SOL3 6-phosphogluconolactonase 3, Saccharomyces cerevisiae

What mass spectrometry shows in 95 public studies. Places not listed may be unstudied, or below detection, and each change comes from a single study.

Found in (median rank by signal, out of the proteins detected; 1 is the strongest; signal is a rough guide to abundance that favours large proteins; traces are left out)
- cultured cells	#650 of 2800 (90 studies, middle half 500 to 830)
- colonies	#1100 of 2500 (1 study)
- meiotic cells	#1200 of 2600 (1 study)

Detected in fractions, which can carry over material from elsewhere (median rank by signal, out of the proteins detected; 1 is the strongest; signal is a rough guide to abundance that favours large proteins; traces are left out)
- cultured cells, soluble fraction	#350 of 2700 (2 studies, 290 to 410)
- cultured cells, cytosol	#380 of 2600 (1 study)

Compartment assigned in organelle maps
- cytosol	yeast cells

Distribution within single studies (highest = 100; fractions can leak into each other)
- fractions of cultured cells: whole 100, crude membranes 14, carbonate-washed membranes 6, ER membranes, Rtn1 immunoisolation 2
- fractions of cultured cells: 30 kDa filter retentate 100, 50 kDa filter retentate 46, 100 kDa filter retentate 15
- fractions of cultured cells: cytosol 100, 3,000 g pellet 25, 1,000 g pellet 21, 12,000 g pellet 20, down to 78,000 g pellet 3

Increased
- Saccharomyces cerevisiae P1 strain colonies grown 4 days on GMA medium; whi2 deletion vs wild type: 1.5× (n=3)
- Saccharomyces cerevisiae P1 strain colonies grown 4 days on GMA medium; psr1 psr2 double deletion vs wild type: 1.7× (n=3)
- soluble fraction of Saccharomyces cerevisiae cultures; 46 °C for 10 min vs 25 °C: 1.8× (n=3)
- Saccharomyces cerevisiae chemostat cultures at dilution rate 0.2 per hour; nitrogen limitation (C/N 50) vs carbon limitation: 2.4× (n=2)
- Saccharomyces cerevisiae chemostat cultures at dilution rate 0.2 per hour; nitrogen limitation (C/N 115) vs carbon limitation: 3.2× (n=2)
- Saccharomyces cerevisiae BY4741 cells grown in YPD; tif51A-3 eIF5A mutant vs wild-type, both at 25°C: 2.4× (n=3)
- clarified lysate of Saccharomyces cerevisiae BY4742 cells from log-phase culture; desiccated and rehydrated soluble fraction vs total lysate: 1.7× (n=3)
- haploid Saccharomyces cerevisiae cells grown in SCD medium; prior heat shock vs no heat shock, 1 h glucose starvation: 1.6× (n=4)

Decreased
- BY4741 yeast cells; NatA knockout vs wild type, both grown on glycerol: 1.5× (n=3)
- Saccharomyces cerevisiae anchor-away strain cells; 42 °C for 30 min vs 25 °C, control strain: 2.3× (n=3)
- sucrose gradient fractions of formaldehyde-crosslinked cytoplasmic extracts from Saccharomyces cerevisiae BY4741 cells; 0.45 mM H2O2 (15 min) vs untreated, monosome fraction: 2.5× (n=4)
- Saccharomyces cerevisiae cells; ethanol vs glucose as carbon source, wild type: 4× (n=4)
- whole cells of Saccharomyces cerevisiae strain BY4741; oleate vs glucose as carbon source: 2× (n=4)